## Pou3f2, POU domain, class 3, transcription factor 2, Mus musculus

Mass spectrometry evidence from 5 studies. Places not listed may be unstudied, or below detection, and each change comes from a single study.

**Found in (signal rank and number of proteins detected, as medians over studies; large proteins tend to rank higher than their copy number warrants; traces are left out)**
* cortical neurons; rank 3000 of 5800 (2 studies, 2400 to 3700)
* head; rank 4000 of 5800 (1 study)
* embryonic fibroblasts; rank 6000 of 8800 (1 study)

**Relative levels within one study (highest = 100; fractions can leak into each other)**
* fractions of neural stem cells: nucleus 100, whole 26

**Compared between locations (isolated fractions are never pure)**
* nucleus vs whole cell input [mouse neural stem cells]: 3.5x higher (n=4)
* nucleus vs cytosol [mouse neural stem cells]: quantified only in nucleus (n=4)